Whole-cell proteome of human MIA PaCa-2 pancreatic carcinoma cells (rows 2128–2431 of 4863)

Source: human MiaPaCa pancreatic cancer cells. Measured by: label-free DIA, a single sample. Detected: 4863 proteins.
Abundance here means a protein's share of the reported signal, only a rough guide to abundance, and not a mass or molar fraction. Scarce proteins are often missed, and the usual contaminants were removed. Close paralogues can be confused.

C11orf98 (Uncharacterized protein C11orf98) [E9PRG8]: 33 ppm; HSP90AB4P (Putative heat shock protein HSP 90-beta 4) [Q58FF6]: 33 ppm; RHOG (Rho-related GTP-binding protein RhoG) [P84095]: 33 ppm; NFKB1 (Nuclear factor NF-kappa-B p105 subunit) [P19838]: 33 ppm; WBP11 (WW domain-binding protein 11) [Q9Y2W2]: 33 ppm; ALDH4A1 (Delta-1-pyrroline-5-carboxylate dehydrogenase, mitochondrial) [P30038]: 33 ppm; VPS45 (Vacuolar protein sorting-associated protein 45) [Q9NRW7]: 33 ppm; CHTOP (Chromatin target of PRMT1 protein) [Q9Y3Y2]: 33 ppm; EML2 (Echinoderm microtubule-associated protein-like 2) [O95834]: 32 ppm; ERCC6L (DNA excision repair protein ERCC-6-like) [Q2NKX8]: 32 ppm; RNF20 (E3 ubiquitin-protein ligase BRE1A) [Q5VTR2]: 32 ppm; VPS4A (Vacuolar protein sorting-associated protein 4A) [Q9UN37]: 32 ppm; SLC1A5 (Neutral amino acid transporter B(0)) [Q15758]: 32 ppm; PTRH2 (Peptidyl-tRNA hydrolase 2, mitochondrial) [Q9Y3E5]: 32 ppm.
CHID1 (Chitinase domain-containing protein 1) [Q9BWS9]: 32 ppm; TPD52 (Tumor protein D52) [P55327]: 32 ppm; SCARB2 (Lysosome membrane protein 2) [Q14108]: 32 ppm; WDR26 (WD repeat-containing protein 26) [Q9H7D7]: 32 ppm; NTMT1 (N-terminal Xaa-Pro-Lys N-methyltransferase 1) [Q9BV86]: 32 ppm; FASTKD2 (FAST kinase domain-containing protein 2, mitochondrial) [Q9NYY8]: 32 ppm; OPTN (Optineurin) [Q96CV9]: 32 ppm; MGST3 (Glutathione S-transferase 3, mitochondrial) [O14880]: 32 ppm; RFC4 (Replication factor C subunit 4) [P35249]: 32 ppm; IMPA1 (Inositol monophosphatase 1) [P29218]: 32 ppm; SUMF2 (Inactive C-alpha-formylglycine-generating enzyme 2) [Q8NBJ7]: 32 ppm; TBCE (Tubulin-specific chaperone E) [Q15813]: 32 ppm; NTPCR (Cancer-related nucleoside-triphosphatase) [Q9BSD7]: 32 ppm; MYCBP (c-Myc-binding protein) [Q99417]: 32 ppm.
PTER (N-acetyltaurine hydrolase) [Q96BW5]: 32 ppm; MRPS25 (Small ribosomal subunit protein mS25) [P82663]: 32 ppm; CCDC25 (Coiled-coil domain-containing protein 25) [Q86WR0]: 32 ppm; BLMH (Bleomycin hydrolase) [Q13867]: 32 ppm; TRMT6 (tRNA (adenine(58)-N(1))-methyltransferase non-catalytic subunit TRM6) [Q9UJA5]: 32 ppm; ANK3 (Ankyrin-3) [Q12955]: 32 ppm; YTHDF2 (YTH domain-containing family protein 2) [Q9Y5A9]: 32 ppm; COASY (Bifunctional coenzyme A synthase) [Q13057]: 32 ppm; FAHD1 (Oxaloacetate tautomerase FAHD1, mitochondrial) [Q6P587]: 32 ppm; DHRS7 (Dehydrogenase/reductase SDR family member 7) [Q9Y394]: 32 ppm; HSPA4L (Heat shock 70 kDa protein 4L) [O95757]: 32 ppm; MON2 (Protein MON2 homolog) [Q7Z3U7]: 32 ppm; RPS6KA4 (Ribosomal protein S6 kinase alpha-4) [O75676]: 32 ppm; SDHC (Succinate dehydrogenase cytochrome b560 subunit, mitochondrial) [Q99643]: 32 ppm.
SLC16A3 (Monocarboxylate transporter 4) [O15427]: 31 ppm; PSMB8 (Proteasome subunit beta type-8) [P28062]: 31 ppm; PEX11B (Peroxisomal membrane protein 11B) [O96011]: 31 ppm; CAP2 (Adenylyl cyclase-associated protein 2) [P40123]: 31 ppm; ASCC3 (Activating signal cointegrator 1 complex subunit 3) [Q8N3C0]: 31 ppm; COX7C (Cytochrome c oxidase subunit 7C, mitochondrial) [P15954]: 31 ppm; ARFGAP2 (ADP-ribosylation factor GTPase-activating protein 2) [Q8N6H7]: 31 ppm; ATP6V1G1 (V-type proton ATPase subunit G 1) [O75348]: 31 ppm; VAMP3 (Vesicle-associated membrane protein 3) [Q15836]: 31 ppm; ZRANB2 (Zinc finger Ran-binding domain-containing protein 2) [O95218]: 31 ppm; RAP1GDS1 (Rap1 GTPase-GDP dissociation stimulator 1) [P52306]: 31 ppm; HIP1R (Huntingtin-interacting protein 1-related protein) [O75146]: 31 ppm; UBAC2 (Ubiquitin-associated domain-containing protein 2) [Q8NBM4]: 31 ppm; AURKB (Aurora kinase B) [Q96GD4]: 31 ppm.
CDC123 (Translation initiation factor eIF2 assembly protein) [O75794]: 31 ppm; MTX2 (Metaxin-2) [O75431]: 31 ppm; ARFIP1 (Arfaptin-1) [P53367]: 31 ppm; H6PD (GDH/6PGL endoplasmic bifunctional protein) [O95479]: 31 ppm; ACOT1 (Acyl-coenzyme A thioesterase 1) [Q86TX2]: 31 ppm; SETD3 (Actin-histidine N-methyltransferase) [Q86TU7]: 31 ppm; KRAS (GTPase KRas) [P01116]: 31 ppm; UBQLN4 (Ubiquilin-4) [Q9NRR5]: 31 ppm; UBR5 (E3 ubiquitin-protein ligase UBR5) [O95071]: 31 ppm; EXOSC4 (Exosome complex component RRP41) [Q9NPD3]: 31 ppm; SLC25A12 (Electrogenic aspartate/glutamate antiporter SLC25A12, mitochondrial) [O75746]: 31 ppm; ARL8B (ADP-ribosylation factor-like protein 8B) [Q9NVJ2]: 31 ppm; PPP4R1 (Serine/threonine-protein phosphatase 4 regulatory subunit 1) [Q8TF05]: 31 ppm; PRKAA1 (5'-AMP-activated protein kinase catalytic subunit alpha-1) [Q13131]: 31 ppm.
MYO1B (Unconventional myosin-Ib) [O43795]: 31 ppm; CBX5 (Chromobox protein homolog 5) [P45973]: 31 ppm; PSMG3 (Proteasome assembly chaperone 3) [Q9BT73]: 31 ppm; WAPL (Wings apart-like protein homolog) [Q7Z5K2]: 31 ppm; CISD1 (CDGSH iron-sulfur domain-containing protein 1) [Q9NZ45]: 31 ppm; TIGAR (Fructose-2,6-bisphosphatase TIGAR) [Q9NQ88]: 31 ppm; IDH3G (Isocitrate dehydrogenase [NAD] subunit gamma, mitochondrial) [P51553]: 31 ppm; CMAS (N-acylneuraminate cytidylyltransferase) [Q8NFW8]: 30 ppm; TBC1D15 (TBC1 domain family member 15) [Q8TC07]: 30 ppm; RPS6KA1 (Ribosomal protein S6 kinase alpha-1) [Q15418]: 30 ppm; PCNP (PEST proteolytic signal-containing nuclear protein) [Q8WW12]: 30 ppm; SNAP23 (Synaptosomal-associated protein 23) [O00161]: 30 ppm; CRNKL1 (Crooked neck-like protein 1) [Q9BZJ0]: 30 ppm; CASP3 (Caspase-3) [P42574]: 30 ppm.
WDR82 (WD repeat-containing protein 82) [Q6UXN9]: 30 ppm; MSTO1 (Protein misato homolog 1) [Q9BUK6]: 30 ppm; ESF1 (ESF1 homolog) [Q9H501]: 30 ppm; THOC5 (THO complex subunit 5) [Q13769]: 30 ppm; MTCH1 (Mitochondrial carrier homolog 1) [Q9NZJ7]: 30 ppm; PPCS (Phosphopantothenate--cysteine ligase) [Q9HAB8]: 30 ppm; PDPR (Pyruvate dehydrogenase phosphatase regulatory subunit, mitochondrial) [Q8NCN5]: 30 ppm; TJP1 (Tight junction protein 1) [Q07157]: 30 ppm; MRRF (Ribosome-recycling factor, mitochondrial) [Q96E11]: 30 ppm; TBL1XR1 (F-box-like/WD repeat-containing protein TBL1XR1) [Q9BZK7]: 30 ppm; MRPL11 (Large ribosomal subunit protein uL11m) [Q9Y3B7]: 30 ppm; UFD1 (Ubiquitin recognition factor in ER-associated degradation protein 1) [Q92890]: 30 ppm; ABCB10 (ATP-binding cassette sub-family B member 10, mitochondrial) [Q9NRK6]: 30 ppm; GFPT2 (Glutamine--fructose-6-phosphate aminotransferase [isomerizing] 2) [O94808]: 30 ppm.
PHAX (Phosphorylated adapter RNA export protein) [Q9H814]: 30 ppm; EXOC3 (Exocyst complex component 3) [O60645]: 30 ppm; CHMP4A (Charged multivesicular body protein 4a) [Q9BY43]: 29 ppm; MDN1 (Midasin) [Q9NU22]: 29 ppm; MOV10 (Helicase MOV-10) [Q9HCE1]: 29 ppm; LRPAP1 (Alpha-2-macroglobulin receptor-associated protein) [P30533]: 29 ppm; CIAO2B (Cytosolic iron-sulfur assembly component 2B) [Q9Y3D0]: 29 ppm; MAPK14 (Mitogen-activated protein kinase 14) [Q16539]: 29 ppm; AGR2 (Anterior gradient protein 2 homolog) [O95994]: 29 ppm; NUP43 (Nucleoporin Nup43) [Q8NFH3]: 29 ppm; YAP1 (Transcriptional coactivator YAP1) [P46937]: 29 ppm; GUK1 (Guanylate kinase) [Q16774]: 29 ppm; NENF (Neudesin) [Q9UMX5]: 29 ppm; MRPS28 (Small ribosomal subunit protein bS1m) [Q9Y2Q9]: 29 ppm.
POLR1B (DNA-directed RNA polymerase I subunit RPA2) [Q9H9Y6]: 29 ppm; ANK1 (Ankyrin-1) [P16157]: 29 ppm; MRPL39 (Large ribosomal subunit protein mL39) [Q9NYK5]: 29 ppm; AK3 (GTP:AMP phosphotransferase AK3, mitochondrial) [Q9UIJ7]: 29 ppm; RP2 (Protein XRP2) [O75695]: 29 ppm; MCU (Calcium uniporter protein, mitochondrial) [Q8NE86]: 29 ppm; POLDIP3 (Polymerase delta-interacting protein 3) [Q9BY77]: 29 ppm; POLR1C (DNA-directed RNA polymerases I and III subunit RPAC1) [O15160]: 29 ppm; PARN (Poly(A)-specific ribonuclease PARN) [O95453]: 29 ppm; CIRBP (Cold-inducible RNA-binding protein) [Q14011]: 29 ppm; BAIAP2L1 (BAR/IMD domain-containing adapter protein 2-like 1) [Q9UHR4]: 29 ppm; DDAH2 (Putative hydrolase DDAH2) [O95865]: 29 ppm; URB1 (Nucleolar pre-ribosomal-associated protein 1) [O60287]: 29 ppm; UBE2E2 (Ubiquitin-conjugating enzyme E2 E2) [Q96LR5]: 29 ppm.
DDX20 (Probable ATP-dependent RNA helicase DDX20) [Q9UHI6]: 29 ppm; MAD1L1 (Mitotic spindle assembly checkpoint protein MAD1) [Q9Y6D9]: 29 ppm; AK6 (Adenylate kinase isoenzyme 6) [Q9Y3D8]: 29 ppm; NCK1 (SH2/SH3 adapter protein NCK1) [P16333]: 29 ppm; DNAJA3 (DnaJ homolog subfamily A member 3, mitochondrial) [Q96EY1]: 29 ppm; QSOX2 (Sulfhydryl oxidase 2) [Q6ZRP7]: 29 ppm; DPYSL5 (Dihydropyrimidinase-related protein 5) [Q9BPU6]: 29 ppm; IFT25 (Intraflagellar transport protein 25 homolog) [Q9Y547]: 29 ppm; BCS1L (Mitochondrial chaperone BCS1) [Q9Y276]: 29 ppm; RAD23A (UV excision repair protein RAD23 homolog A) [P54725]: 29 ppm; YY1 (Transcriptional repressor protein YY1) [P25490]: 29 ppm; PACSIN3 (Protein kinase C and casein kinase substrate in neurons protein 3) [Q9UKS6]: 28 ppm; OCRL (Inositol polyphosphate 5-phosphatase OCRL) [Q01968]: 28 ppm; TSC22D1 (TSC22 domain family protein 1) [Q15714]: 28 ppm.
COQ8A (Atypical kinase COQ8A, mitochondrial) [Q8NI60]: 28 ppm; BCL2L13 (Bcl-2-like protein 13) [Q9BXK5]: 28 ppm; SAP30BP (SAP30-binding protein) [Q9UHR5]: 28 ppm; CLASP1 (CLIP-associating protein 1) [Q7Z460]: 28 ppm; DCUN1D5 (DCN1-like protein 5) [Q9BTE7]: 28 ppm; RNMT (mRNA cap guanine-N(7) methyltransferase) [O43148]: 28 ppm; ERI1 (3'-5' exoribonuclease 1) [Q8IV48]: 28 ppm; ACP6 (Lysophosphatidic acid phosphatase type 6) [Q9NPH0]: 28 ppm; ILKAP (Integrin-linked kinase-associated serine/threonine phosphatase 2C) [Q9H0C8]: 28 ppm; ECHDC1 (Ethylmalonyl-CoA decarboxylase) [Q9NTX5]: 28 ppm; IGBP1 (Immunoglobulin-binding protein 1) [P78318]: 28 ppm; MRPS31 (Small ribosomal subunit protein mS31) [Q92665]: 28 ppm; KIF2C (Kinesin-like protein KIF2C) [Q99661]: 28 ppm; CASK (Peripheral plasma membrane protein CASK) [O14936]: 28 ppm.
SENP3 (Sentrin-specific protease 3) [Q9H4L4]: 28 ppm; CERS2 (Ceramide synthase 2) [Q96G23]: 28 ppm; RGS10 (Regulator of G-protein signaling 10) [O43665]: 28 ppm; ERLIN2 (Erlin-2) [O94905]: 28 ppm; PLCG1 (1-phosphatidylinositol 4,5-bisphosphate phosphodiesterase gamma-1) [P19174]: 28 ppm; PDLIM4 (PDZ and LIM domain protein 4) [P50479]: 28 ppm; NFYC (Nuclear transcription factor Y subunit gamma) [Q13952]: 28 ppm; PELO (Protein pelota homolog) [Q9BRX2]: 28 ppm; PCIF1 (mRNA (2'-O-methyladenosine-N(6)-)-methyltransferase) [Q9H4Z3]: 28 ppm; MRI1 (Methylthioribose-1-phosphate isomerase) [Q9BV20]: 28 ppm; LAMC1 (Laminin subunit gamma-1) [P11047]: 28 ppm; GMDS (GDP-mannose 4,6 dehydratase) [O60547]: 28 ppm; CHMP2A (Charged multivesicular body protein 2a) [O43633]: 28 ppm; NUP210 (Nuclear pore membrane glycoprotein 210) [Q8TEM1]: 28 ppm.
APLP2 (Amyloid beta precursor like protein 2) [Q06481]: 28 ppm; NELFA (Negative elongation factor A) [Q9H3P2]: 28 ppm; NPTN (Neuroplastin) [Q9Y639]: 28 ppm; ACSF3 (Malonate--CoA ligase ACSF3, mitochondrial) [Q4G176]: 28 ppm; ANLN (Anillin) [Q9NQW6]: 28 ppm; LARS2 (Leucine--tRNA ligase, mitochondrial) [Q15031]: 28 ppm; LSM3 (U6 snRNA-associated Sm-like protein LSm3) [P62310]: 28 ppm; WASHC2A (WASH complex subunit 2A) [Q641Q2]: 28 ppm; RBM22 (Pre-mRNA-splicing factor RBM22) [Q9NW64]: 27 ppm; UBL5 (Ubiquitin-like protein 5) [Q9BZL1]: 27 ppm; FBXO22 (F-box only protein 22) [Q8NEZ5]: 27 ppm; THUMPD1 (THUMP domain-containing protein 1) [Q9NXG2]: 27 ppm; PPP1R9B (Neurabin-2) [Q96SB3]: 27 ppm; BCKDHB (2-oxoisovalerate dehydrogenase subunit beta, mitochondrial) [P21953]: 27 ppm.
ABR (Active breakpoint cluster region-related protein) [Q12979]: 27 ppm; STAM (Signal transducing adapter molecule 1) [Q92783]: 27 ppm; NDC80 (Kinetochore protein NDC80 homolog) [O14777]: 27 ppm; NOSIP (Nitric oxide synthase-interacting protein) [Q9Y314]: 27 ppm; SEPTIN8 (Septin-8) [Q92599]: 27 ppm; GAK (Cyclin-G-associated kinase) [O14976]: 27 ppm; SIGMAR1 (Sigma non-opioid intracellular receptor 1) [Q99720]: 27 ppm; RING1 (E3 ubiquitin-protein ligase RING1) [Q06587]: 27 ppm; FLYWCH2 (FLYWCH family member 2) [Q96CP2]: 27 ppm; BCKDHA (2-oxoisovalerate dehydrogenase subunit alpha, mitochondrial) [P12694]: 27 ppm; MRPS2 (Small ribosomal subunit protein uS2m) [Q9Y399]: 27 ppm; FTL (Ferritin light chain) [P02792]: 27 ppm; MGMT (Methylated-DNA--protein-cysteine methyltransferase) [P16455]: 27 ppm; MT1E (Metallothionein-1E) [P04732]: 27 ppm.
LARP4B (La-related protein 4B) [Q92615]: 27 ppm; TYMS (Thymidylate synthase) [P04818]: 27 ppm; ACBD3 (Golgi resident protein GCP60) [Q9H3P7]: 27 ppm; MACROD1 (ADP-ribose glycohydrolase MACROD1) [Q9BQ69]: 27 ppm; LACTB2 (Endoribonuclease LACTB2) [Q53H82]: 27 ppm; RTF1 (RNA polymerase-associated protein RTF1 homolog) [Q92541]: 27 ppm; POLD2 (DNA polymerase delta subunit 2) [P49005]: 27 ppm; NOL7 (U3 small nucleolar RNA-associated protein NOL7) [Q9UMY1]: 27 ppm; LZIC (Protein LZIC) [Q8WZA0]: 27 ppm; FMNL2 (Formin-like protein 2) [Q96PY5]: 27 ppm; GOPC (Golgi-associated PDZ and coiled-coil motif-containing protein) [Q9HD26]: 27 ppm; NDUFA2 (NADH dehydrogenase [ubiquinone] 1 alpha subcomplex subunit 2) [O43678]: 27 ppm; FHL2 (Four and a half LIM domains protein 2) [Q14192]: 27 ppm; GMPR2 (GMP reductase 2) [Q9P2T1]: 27 ppm.
PGP (Glycerol-3-phosphate phosphatase) [A6NDG6]: 27 ppm; CASP4 (Caspase-4) [P49662]: 27 ppm; PPL (Periplakin) [O60437]: 27 ppm; AFDN (Afadin) [P55196]: 27 ppm; TAPBP (Tapasin) [O15533]: 27 ppm; VAC14 (Protein VAC14 homolog) [Q08AM6]: 26 ppm; MIX23 (Protein MIX23) [Q4VC31]: 26 ppm; THOC6 (THO complex subunit 6) [Q86W42]: 26 ppm; CKS2 (Cyclin-dependent kinases regulatory subunit 2) [P33552]: 26 ppm; MYH14 (Myosin-14) [Q7Z406]: 26 ppm; GIT1 (ARF GTPase-activating protein GIT1) [Q9Y2X7]: 26 ppm; ERAP1 (Endoplasmic reticulum aminopeptidase 1) [Q9NZ08]: 26 ppm; FNTA (Protein farnesyltransferase/geranylgeranyltransferase type-1 subunit alpha) [P49354]: 26 ppm; MRPL4 (Large ribosomal subunit protein uL4m) [Q9BYD3]: 26 ppm.
PBXIP1 (Pre-B-cell leukemia transcription factor-interacting protein 1) [Q96AQ6]: 26 ppm; SCAMP1 (Secretory carrier-associated membrane protein 1) [O15126]: 26 ppm; NOB1 (RNA-binding protein NOB1) [Q9ULX3]: 26 ppm; GLRX5 (Glutaredoxin-related protein 5, mitochondrial) [Q86SX6]: 26 ppm; PPIL4 (Peptidyl-prolyl cis-trans isomerase-like 4) [Q8WUA2]: 26 ppm; RAB13 (Ras-related protein Rab-13) [P51153]: 26 ppm; TRIP11 (Thyroid receptor-interacting protein 11) [Q15643]: 26 ppm; GNL1 (Guanine nucleotide-binding protein-like 1) [P36915]: 26 ppm; PFDN4 (Prefoldin subunit 4) [Q9NQP4]: 26 ppm; GSTM1 (Glutathione S-transferase Mu 1) [P09488]: 26 ppm; BRCC3 (Lys-63-specific deubiquitinase BRCC36) [P46736]: 26 ppm; CARS2 (Probable cysteine--tRNA ligase, mitochondrial) [Q9HA77]: 26 ppm; ELP2 (Elongator complex protein 2) [Q6IA86]: 26 ppm; IRGQ (Immunity-related GTPase family Q protein) [Q8WZA9]: 26 ppm.
CD63 (CD63 antigen) [P08962]: 26 ppm; SPC24 (Kinetochore protein Spc24) [Q8NBT2]: 26 ppm; RRP7A (Ribosomal RNA-processing protein 7 homolog A) [Q9Y3A4]: 26 ppm; GNS (N-acetylglucosamine-6-sulfatase) [P15586]: 26 ppm; SFXN3 (Sideroflexin-3) [Q9BWM7]: 26 ppm; NDUFB9 (NADH dehydrogenase [ubiquinone] 1 beta subcomplex subunit 9) [Q9Y6M9]: 26 ppm; MRPL28 (Large ribosomal subunit protein bL28m) [Q13084]: 26 ppm; UTP11 (Probable U3 small nucleolar RNA-associated protein 11) [Q9Y3A2]: 26 ppm; RSF1 (Remodeling and spacing factor 1) [Q96T23]: 26 ppm; GOLIM4 (Golgi integral membrane protein 4) [O00461]: 26 ppm; OCIAD1 (OCIA domain-containing protein 1) [Q9NX40]: 26 ppm; UACA (Uveal autoantigen with coiled-coil domains and ankyrin repeats) [Q9BZF9]: 26 ppm; LAMTOR1 (Ragulator complex protein LAMTOR1) [Q6IAA8]: 26 ppm; CFAP20 (Cilia- and flagella-associated protein 20) [Q9Y6A4]: 26 ppm.
FRG1 (Protein FRG1) [Q14331]: 26 ppm; RELCH (RAB11-binding protein RELCH) [Q9P260]: 26 ppm; PYM1 (Partner of Y14 and mago) [Q9BRP8]: 26 ppm; EXOC1 (Exocyst complex component 1) [Q9NV70]: 26 ppm; CRTAP (Cartilage-associated protein) [O75718]: 26 ppm; POMP (Proteasome maturation protein) [Q9Y244]: 26 ppm; FBP1 (Fructose-1,6-bisphosphatase 1) [P09467]: 25 ppm; DUSP3 (Dual specificity protein phosphatase 3) [P51452]: 25 ppm; CCNB1 (G2/mitotic-specific cyclin-B1) [P14635]: 25 ppm; GRIPAP1 (GRIP1-associated protein 1) [Q4V328]: 25 ppm; GNG10 (Guanine nucleotide-binding protein G(I)/G(S)/G(O) subunit gamma-10) [P50151]: 25 ppm; PPT1 (Palmitoyl-protein thioesterase 1) [P50897]: 25 ppm; BCAR1 (Breast cancer anti-estrogen resistance protein 1) [P56945]: 25 ppm; TPX2 (Targeting protein for Xklp2) [Q9ULW0]: 25 ppm.
FBXO2 (F-box only protein 2) [Q9UK22]: 25 ppm; CISD2 (CDGSH iron-sulfur domain-containing protein 2) [Q8N5K1]: 25 ppm; IKBIP (Inhibitor of nuclear factor kappa-B kinase-interacting protein) [Q70UQ0]: 25 ppm; TRNT1 (CCA tRNA nucleotidyltransferase 1, mitochondrial) [Q96Q11]: 25 ppm; PCID2 (PCI domain-containing protein 2) [Q5JVF3]: 25 ppm; CDC73 (Parafibromin) [Q6P1J9]: 25 ppm; NDUFS6 (NADH dehydrogenase [ubiquinone] iron-sulfur protein 6, mitochondrial) [O75380]: 25 ppm; CKMT1A (Creatine kinase U-type, mitochondrial) [P12532]: 25 ppm; GABARAPL2 (Gamma-aminobutyric acid receptor-associated protein-like 2) [P60520]: 25 ppm; CMSS1 (Protein CMSS1) [Q9BQ75]: 25 ppm; MAK16 (Protein MAK16 homolog) [Q9BXY0]: 25 ppm; FN3KRP (Ketosamine-3-kinase) [Q9HA64]: 25 ppm; CYB5R1 (NADH-cytochrome b5 reductase 1) [Q9UHQ9]: 25 ppm; AGO2 (Protein argonaute-2) [Q9UKV8]: 25 ppm.
TRMT1L (tRNA (guanine(27)-N(2))-dimethyltransferase) [Q7Z2T5]: 25 ppm; DPM1 (Dolichol-phosphate mannosyltransferase subunit 1) [O60762]: 25 ppm; OSBPL8 (Oxysterol-binding protein-related protein 8) [Q9BZF1]: 25 ppm; IFI16 (Gamma-interferon-inducible protein 16) [Q16666]: 25 ppm; ABI1 (Abl interactor 1) [Q8IZP0]: 25 ppm; OASL (2'-5'-oligoadenylate synthase-like protein) [Q15646]: 25 ppm; NDUFB3 (NADH dehydrogenase [ubiquinone] 1 beta subcomplex subunit 3) [O43676]: 25 ppm; ATP6AP2 (Renin receptor) [O75787]: 25 ppm; PGRMC2 (Membrane-associated progesterone receptor component 2) [O15173]: 25 ppm; RAB21 (Ras-related protein Rab-21) [Q9UL25]: 24 ppm; FTO (Alpha-ketoglutarate-dependent dioxygenase FTO) [Q9C0B1]: 24 ppm; DHODH (Dihydroorotate dehydrogenase (quinone), mitochondrial) [Q02127]: 24 ppm; CCDC51 (Mitochondrial potassium channel) [Q96ER9]: 24 ppm; SRSF4 (Serine/arginine-rich splicing factor 4) [Q08170]: 24 ppm.
NDUFS5 (NADH dehydrogenase [ubiquinone] iron-sulfur protein 5) [O43920]: 24 ppm; PEX14 (Peroxisomal membrane protein PEX14) [O75381]: 24 ppm; TUBB4A (Tubulin beta-4A chain) [P04350]: 24 ppm; PREB (Guanine nucleotide-exchange factor SEC12) [Q9HCU5]: 24 ppm; IQGAP3 (Ras GTPase-activating-like protein IQGAP3) [Q86VI3]: 24 ppm; STRN3 (Striatin-3) [Q13033]: 24 ppm; LARP7 (La-related protein 7) [Q4G0J3]: 24 ppm; MRPS26 (Small ribosomal subunit protein mS26) [Q9BYN8]: 24 ppm; ITGA6 (Integrin alpha-6) [P23229]: 24 ppm; ISOC1 (Isochorismatase domain-containing protein 1) [Q96CN7]: 24 ppm.